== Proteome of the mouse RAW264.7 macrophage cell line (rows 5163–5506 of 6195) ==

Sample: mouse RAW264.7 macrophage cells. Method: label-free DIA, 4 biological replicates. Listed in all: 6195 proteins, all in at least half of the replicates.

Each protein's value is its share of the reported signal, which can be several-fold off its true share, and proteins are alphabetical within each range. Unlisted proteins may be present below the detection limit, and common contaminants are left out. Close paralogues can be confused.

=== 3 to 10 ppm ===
L-aminoadipate-semialdehyde dehydrogenase-phosphopantetheinyl transferase (Aasdhppt); ATP-binding cassette sub-family A member 7 (Abca7); Actin-related protein 5 (Actr5); AFG2-interacting ribosome maturation factor (Airim); Succinate-semialdehyde dehydrogenase, mitochondrial (Aldh5a1); AP-4 complex subunit mu-1 (Ap4m1); AP-5 complex subunit zeta-1 (Ap5z1); Amyloid beta precursor protein binding family B member 2 (Apbb2); Armadillo-like helical domain-containing protein 3 (Armh3); Ankyrin repeat and SOCS box protein 6 (Asb6); ATPase family AAA domain-containing protein 5 (Atad5); Autophagy-related protein 101 (Atg101); Bridging integrator 3 (Bin3); Bridge-like lipid transfer protein family member 2 (Bltp2).
Bridge-like lipid transfer protein family member 3B (Bltp3b); BTB/POZ domain-containing protein 9 (Btbd9); Phospholipid transfer protein C2CD2L (C2cd2l); Caskin-2 (Caskin2); G2/mitotic-specific cyclin-B1 (Ccnb1); Cell cycle progression protein 1 (Ccpg1); Chromodomain Y-like protein (Cdyl); Centrosomal protein 43 (Cep43); Chromodomain-helicase-DNA-binding protein 2 (Chd2); Serine/threonine-protein kinase Chk2 (Chek2); Charged multivesicular body protein 1B2 (Chmp1b2); Cyclin-dependent kinase 2-interacting protein (Cinp); COMM domain-containing protein 6 (Commd6); Cartilage-associated protein (Crtap).
Casein kinase I isoform gamma-3 (Csnk1g3); Disheveled-associated activator of morphogenesis 1 (Daam1); Death-associated protein kinase 1 (Dapk1); DDB1- and CUL4-associated factor 1 (Dcaf1); DENN domain-containing protein 1B (Dennd1b); DENN domain-containing protein 2A (Dennd2a); Microprocessor complex subunit DGCR8 (Dgcr8); Diacylglycerol kinase epsilon (Dgke); DnaJ homolog subfamily C member 16 (Dnajc16); Protein DOP1B (Dop1b); Protein-lysine N-methyltransferase EEF2KMT (Eef2kmt); Eukaryotic translation initiation factor 2 subunit 3, Y-linked (Eif2s3y); ELMO domain-containing protein 2 (Elmod2); EGF domain-specific O-linked N-acetylglucosamine transferase (Eogt).
Epithelial-stromal interaction protein 1 (Epsti1); Endoplasmic reticulum-Golgi intermediate compartment protein 2 (Ergic2); Splicing factor ESS-2 homolog (Ess2); Exonuclease 3'-5' domain-containing protein 2 (Exd2); Exostosin-2 (Ext2); Protein FAM117B (Fam117b); Protein FAM118B (Fam118b); Uncharacterized protein FAM241A (Fam241a); Protein FAM3A (Fam3a); Fanconi anemia group I protein homolog (Fanci); F-box/LRR-repeat protein 15 (Fbxl15); Low affinity immunoglobulin gamma Fc region receptor III-A (Fcgr4); Protein fem-1 homolog C (Fem1c/Fem1aa); FYVE, RhoGEF and PH domain-containing protein 4 (Fgd4).
Acidic fibroblast growth factor intracellular-binding protein (Fibp); Ribitol 5-phosphate transferase FKRP (Fkrp); Folliculin-interacting protein 2 (Fnip2); FYVE and coiled-coil domain-containing protein 1 (Fyco1); GDP-D-glucose phosphorylase 1 (Gdpgp1); Protein GPR107 (Gpr107); Golgi pH regulator (Gpr89); GRAM domain-containing protein 4 (Gramd4); G protein-coupled receptor kinase 6 (Grk6); Genetic suppressor element 1 (Gse1); HAUS augmin-like complex subunit 7 (Haus7); Hexokinase HKDC1 (Hkdc1); Protein Hook homolog 2 (Hook2); INO80 complex subunit B (Ino80b).
Inositol polyphosphate 1-phosphatase (Inpp1); Insulin receptor (Insr); Interferon regulatory factor 9 (Irf9); Katanin p60 ATPase-containing subunit A-like 1 (Katnal1/Katna1); Lysine-specific histone demethylase 1B (Kdm1b); Lysine-specific demethylase 4B (Kdm4b); Dyslexia-associated protein KIAA0319-like protein (Kiaa0319l); Kinesin-like protein KIF13A (Kif13a); Kinesin-like protein KIF20A (Kif20a); Kinesin-like protein KIF23 (Kif23); Kelch-like protein 25 (Klhl25); Histone-lysine N-methyltransferase 2D (Kmt2d); tRNA wybutosine-synthesizing protein 4 (Lcmt2); Leukocyte receptor cluster member 1 homolog (Leng1).
LYR motif-containing protein 9 (Lyrm9); LysM and putative peptidoglycan-binding domain-containing protein 1 (Lysmd1); Lysosomal-trafficking regulator (Lyst); Leucine zipper transcription factor-like protein 1 (Lztfl1); Mitogen-activated protein kinase kinase kinase 1 (Map3k1); Mitogen-activated protein kinase kinase kinase 3 (Map3k3); Mitogen-activated protein kinase 7 (Mapk7); Microspherule protein 1 (Mcrs1); Mediator of RNA polymerase II transcription subunit 6 (Med6); Myocyte-specific enhancer factor 2D (Mef2d); Menin (Men1); Mitofusin-2 (Mfn2); Mitochondrial genome maintenance exonuclease 1 (Mgme1); Ubiquitin carboxyl-terminal hydrolase MINDY-3 (Mindy3).
GATOR2 complex protein MIOS (Mios); Malonyl-CoA decarboxylase, mitochondrial (Mlycd); Meiotic nuclear division protein 1 homolog (Mnd1); Microtubule cross-linking factor 2 (Mtcl2); NADH-ubiquinone oxidoreductase chain 1 (Mtnd1); 5-taurinomethyluridine-[tRNA] synthase subunit MTO1, mitochondrial (Mto1); Peptide chain release factor 1-like, mitochondrial (Mtrf1l); Methionine synthase reductase (Mtrr); N-alpha-acetyltransferase 38, NatC auxiliary subunit (Naa38); Nectin-2 (Nectin2); Serine/threonine-protein kinase Nek1 (Nek1); Nuclear receptor-binding factor 2 (Nrbf2); Nuclear exosome regulator NRDE2 (Nrde2); tRNA (cytosine(72)-C(5))-methyltransferase NSUN6 (Nsun6).
Diphosphoinositol polyphosphate phosphohydrolase 2 (Nudt4); Oxysterol-binding protein-related protein 10 (Osbpl10); Oxysterol-binding protein-related protein 11 (Osbpl11); P2R1A-PPP2R2A-interacting phosphatase regulator 1 (Pabir1); Platelet-activating factor acetylhydrolase 2, cytoplasmic (Pafah2); PAX-interacting protein 1 (Paxip1); Protein-L-isoaspartate O-methyltransferase domain-containing protein 2 (Pcmtd2); [Pyruvate dehydrogenase [acetyl-transferring]]-phosphatase 1, mitochondrial (Pdp1); PDZ domain-containing protein 8 (Pdzd8); Plasmanylethanolamine desaturase 1 (Peds1); Peroxisome assembly protein 12 (Pex12); Glucose 1,6-bisphosphate synthase (Pgm2l1); Pleckstrin homology-like domain family B member 1 (Phldb1); 1-phosphatidylinositol 4,5-bisphosphate phosphodiesterase gamma-1 (Plcg1).
Phosphomannomutase 1 (Pmm1); Calcium-independent phospholipase A2-gamma (Pnpla8); Vitamin K-dependent protein S (Pros1); Proteasome assembly chaperone 4 (Psmg4); Phosphatidylinositol 3,4,5-trisphosphate 3-phosphatase and dual-specificity protein phosphatase PTEN (Pten); Probable peptidyl-tRNA hydrolase (Ptrh1); tRNA pseudouridine synthase-like 1 (Pusl1); Transmembrane protein C16orf54 homolog (Q8C708); Uncharacterized protein KIAA1143 homolog (Q8K039); Uncharacterized protein C10orf143 homolog (Q9CX25); Coiled-coil domain-containing protein R3HCC1L (R3hcc1l); R3H domain-containing protein 2 (R3hdm2); Ras-related protein Rab-3D (Rab3d); GEL complex subunit OPTI (Rab5if).
RalA-binding protein 1 (Ralbp1); Rap guanine nucleotide exchange factor 2 (Rapgef2); Ras GTPase-activating protein 2 (Rasa2); RAS protein activator like-3 (Rasal3); Putative RNA-binding protein 15B (Rbm15b); RING finger and CHY zinc finger domain-containing protein 1 (Rchy1); Ral guanine nucleotide dissociation stimulator-like 2 (Rgl2); Ras and Rab interactor 2 (Rin2); Ribonuclease H1 (Rnaseh1); RING finger protein 214 (Rnf214); RNA-binding region-containing protein 3 (Rnpc3); Mitochondrial mRNA pseudouridine synthase Rpusd3 (Rpusd3); Protein associated with UVRAG as autophagy enhancer (Rubcnl); Protein Smaug homolog 2 (Samd4b).
Vesicle-trafficking protein SEC22a (Sec22a); Selenoprotein S (Selenos); Semaphorin-4D (Sema4d); Selenide, water dikinase 2 (Sephs2); SH2B adapter protein 1 (Sh2b1); NAD-dependent protein deacylase sirtuin-6 (Sirt6); UDP-N-acetylglucosamine transporter (Slc35a3); Sorting nexin-7 (Snx7); Sorbin and SH3 domain-containing protein 1 (Sorbs1); StAR-related lipid transfer protein 5 (Stard5); Signal transducer and activator of transcription 5B (Stat5b); STE20-related kinase adapter protein alpha (Strada); Histone-lysine N-methyltransferase SUV39H1 (Suv39h1); Nesprin-1 (Syne1).
Transforming acidic coiled-coil-containing protein 2 (Tacc2); TATA box-binding protein-associated factor RNA polymerase I subunit C (Taf1c); Deoxyribonuclease TATDN1 (Tatdn1); TBC1 domain family member 24 (Tbc1d24); TBC1 domain family member 2B (Tbc1d2b); Transcription factor 12 (Tcf12); Tectonin beta-propeller repeat-containing protein 1 (Tecpr1); Mitochondrial import inner membrane translocase subunit Tim9 (Timm9); Transducin-like enhancer protein 4 (Tle4); Serine/threonine-protein kinase tousled-like 1 (Tlk1); Transmembrane protein 131 (Tmem131); Transmembrane protein 41A (Tmem41a); Trinucleotide repeat-containing gene 6A protein (Tnrc6a); Two pore channel protein 2 (Tpcn2).
Taperin (Tprn); Protein-tyrosine sulfotransferase 2 (Tpst2); Trafficking protein particle complex subunit 6A (Trappc6a); Tripartite motif-containing protein 26 (Trim26); Zinc finger protein RFP (Trim27); E3 ubiquitin-protein ligase TRIM41 (Trim41); E3 ubiquitin-protein ligase TRIM47 (Trim47); Triple functional domain protein (Trio); Cdc42-interacting protein 4 (Trip10); Thyroid receptor-interacting protein 6 (Trip6); tRNA (guanine(10)-N(2))-methyltransferase TRMT11 (Trmt11); tRNA:m(4)X modification enzyme TRM13 homolog (Trmt13); Probable tRNA (uracil-O(2)-)-methyltransferase (Trmt44); Tetratricopeptide repeat protein 12 (Ttc12).
Tetratricopeptide repeat protein 38 (Ttc38); Tubby-related protein 3 (Tulp3); Gamma-taxilin (Txlng); UDP-N-acetylhexosamine pyrophosphorylase (Uap1); Ubinuclein-1 (Ubn1); Upstream-binding protein 1 (Ubp1); Ubiquitin carboxyl-terminal hydrolase 3 (Usp3); UDP-glucuronic acid decarboxylase 1 (Uxs1); WW domain-binding protein 4 (Wbp4); WD repeat domain phosphoinositide-interacting protein 3 (Wdr45b); WD repeat-containing protein 47 (Wdr47); DNA repair protein complementing XP-A cells homolog (Xpa); Zinc finger CCHC domain-containing protein 10 (Zcchc10); rRNA N(6)-adenosine-methyltransferase ZCCHC4 (Zcchc4).
Palmitoyltransferase ZDHHC6 (Zdhhc6); Zinc finger FYVE domain-containing protein 26 (Zfyve26); Zinc finger MIZ domain-containing protein 2 (Zmiz2); Zinc finger protein 281 (Znf281); Zinc finger protein 346 (Znf346); Zinc finger protein 609 (Znf609); Zinc finger and SCAN domain-containing protein 26 (Zscan26).

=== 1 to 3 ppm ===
ATP-binding cassette sub-family C member 5 (Abcc5); Tyrosine-protein kinase ABL1 (Abl1); AKT-interacting protein (Aktip); UDP-N-acetylglucosamine transferase subunit ALG14 (Alg14); Nuclear protein AMMECR1 (Ammecr1); Ankyrin repeat domain-containing protein 40 (Ankrd40); Adenine nucleotide translocase lysine N-methyltransferase (Antkmt); Putative Polycomb group protein ASXL2 (Asxl2); Bcl-2-like protein 11 (Bcl2l11); BRD4-interacting chromatin-remodeling complex-associated protein (Bicra); Bromodomain-containing protein 9 (Brd9); Mitotic checkpoint serine/threonine-protein kinase BUB1 beta (Bub1b); Cas scaffolding protein family member 4 (Cass4); Coiled-coil domain-containing protein 174 (Ccdc174); Vacuolar fusion protein CCZ1 homolog (Ccz1); Codanin-1 (Cdan1); Centrosomal protein of 85 kDa (Cep85); Chromodomain-helicase-DNA-binding protein 7 (Chd7); Cyclin-dependent kinases regulatory subunit 2 (Cks2); Dual specificity protein kinase CLK2 (Clk2); Cytochrome c oxidase assembly protein COX19 (Cox19); Protein cereblon (Crbn).
Cytochrome P450 4F3 (Cyp4f3); DDB1- and CUL4-associated factor 10 (Dcaf10); DCN1-like protein 2 (Dcun1d2); DENN domain-containing protein 1A (Dennd1a); Diacylglycerol kinase delta (Dgkd); Diablo IAP-binding mitochondrial protein (Diablo); Early estrogen-induced gene 1 protein (Eeig1); Exocyst complex component 6 (Exoc6); Protein FAM118A (Fam118a); Glycosaminoglycan xylosylkinase (Fam20b); F-box/LRR-repeat protein 8 (Fbxl8); Folliculin-interacting protein 1 (Fnip1); Plasma alpha-L-fucosidase (Fuca2); FUN14 domain-containing protein 2 (Fundc2); Dihydroxyacetone phosphate acyltransferase (Gnpat); Protein Aster-B (Gramd1b); Putative GTP-binding protein 6 (Gtpbp6); H-2 class I histocompatibility antigen, Q8 alpha chain (H2-Q8); Histone deacetylase 4 (Hdac4); Transcription factor HIVEP2 (Hivep2); Hyaluronan mediated motility receptor (Hmmr); 4-hydroxyphenylpyruvate dioxygenase-like protein (Hpdl).
Junction-mediating and -regulatory protein (Jmy); Lysine-specific demethylase 4C (Kdm4c); Histone-lysine N-methyltransferase KMT5C (Kmt5c); LETM1 domain-containing protein 1 (Letmd1); E3 ubiquitin-protein ligase LRSAM1 (Lrsam1); Mediator of RNA polymerase II transcription subunit 13 (Med13); Histidine protein methyltransferase 1 homolog (Mettl18); Mitochondrial fission factor (Mff); E3 ubiquitin-protein ligase MIB2 (Mib2); MICAL-like protein 2 (Micall2); MIT domain-containing protein 1 (Mitd1); M-phase-specific PLK1-interacting protein (Mplkip); Methionine-R-sulfoxide reductase B2, mitochondrial (Msrb2); Max-interacting protein 1 (Mxi1); Unconventional myosin-X (Myo10); NEDD4-binding protein 1 (N4bp1); Nck-associated protein 5-like (Nckap5l); Kinetochore protein NDC80 homolog (Ndc80); Nuclear distribution protein nudE homolog 1 (Nde1); NADH dehydrogenase (ubiquinone) complex I, assembly factor 6 (Ndufaf6); NADH dehydrogenase [ubiquinone] 1 beta subcomplex subunit 1 (Ndufb1); Endonuclease 8-like 1 (Neil1).
Nucleolus and neural progenitor protein (Nepro); Nucleoside diphosphate kinase, mitochondrial (Nme4); Nicotinamide/nicotinic acid mononucleotide adenylyltransferase 3 (Nmnat3); Kinetochore-associated protein NSL1 homolog (Nsl1); Oxysterol-binding protein-related protein 1 (Osbpl1a); Programmed cell death protein 7 (Pdcd7); 3',5'-cyclic-AMP phosphodiesterase 4A (Pde4a); PHD finger protein 20-like protein 1 (Phf20l1); E3 SUMO-protein ligase PIAS4 (Pias4); Prolyl endopeptidase-like (Prepl); Pre-mRNA-processing factor 39 (Prpf39); Proline-rich protein 12 (Prr12); Ras-related protein Rab-13 (Rab13); DNA repair protein RAD51 homolog 1 (Rad51); Rabenosyn-5 (Rbsn); Regulatory factor X-associated protein (Rfxap); Regulator of microtubule dynamics protein 1 (Rmdn1); E3 ubiquitin-protein ligase RMND5A (Rmnd5a); RUN and FYVE domain-containing protein 2 (Rufy2); Suppressor APC domain-containing protein 2 (Sapcd2); Store-operated calcium entry-associated regulatory factor (Saraf); Secernin-3 (Scrn3).
Probable helicase senataxin (Setx); Y+L amino acid transporter 2 (Slc7a6); Sphingomyelin phosphodiesterase 2 (Smpd2); Protein Spindly (Spdl1); Squalene monooxygenase (Sqle); Histone-lysine N-methyltransferase SUV39H2 (Suv39h2); Transcription initiation factor TFIID subunit 5 (Taf5); TAF6-like RNA polymerase II p300/CBP-associated factor-associated factor 65 kDa subunit 6L (Taf6l); Protein TASOR (Tasor); Transcription elongation factor, mitochondrial (Tefm); Methylcytosine dioxygenase TET2 (Tet2); TM2 domain-containing protein 2 (Tm2d2); Transmembrane emp24 domain-containing protein 2 (Tmed2); Transmembrane protein 222 (Tmem222); Transmembrane protein 237 (Tmem237); Transmembrane protein 87A (Tmem87a); TATA element modulatory factor (Tmf1); Tumor necrosis factor alpha-induced protein 3 (Tnfaip3); 182 kDa tankyrase-1-binding protein (Tnks1bp1); DNA topoisomerase 2-binding protein 1 (Topbp1); Trafficking protein particle complex subunit 9 (Trappc9); Tetraspanin-14 (Tspan14).
Thiosulfate sulfurtransferase/rhodanese-like domain-containing protein 3 (Tstd3); Dual specificity protein kinase TTK (Ttk); Twisted gastrulation protein homolog 1 (Twsg1); Peroxisomal leader peptide-processing protease (Tysnd1); Uridine-cytidine kinase 1 (Uck1); Ubiquitin-conjugating enzyme E2 variant 3 (Uevld); V-set and immunoglobulin domain-containing protein 10 (Vsig10); Bifunctional 3'-5' exonuclease/ATP-dependent helicase WRN (Wrn); E3 ubiquitin-protein ligase XIAP (Xiap); DNA repair protein complementing XP-C cells homolog (Xpc); DNA repair protein XRCC4 (Xrcc4); Xyloside xylosyltransferase 1 (Xxylt1); YEATS domain-containing protein 2 (Yeats2); Zinc finger and BTB domain-containing protein 11 (Zbtb11); Zinc finger protein 809 (Zfp809); Zinc fingers and homeoboxes protein 3 (Zhx3); Zinc finger matrin-type protein 3 (Zmat3).